== Bos taurus START domain-containing protein 10 (STARD10) ==

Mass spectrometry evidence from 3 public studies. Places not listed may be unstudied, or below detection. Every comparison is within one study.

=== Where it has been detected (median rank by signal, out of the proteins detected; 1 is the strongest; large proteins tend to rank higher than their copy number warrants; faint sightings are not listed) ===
• submandibular gland; rank 450 of 3100 (1 study)
• kidney; rank 2900 of 5200 (1 study)
• testis; rank 2800 of 4400 (1 study)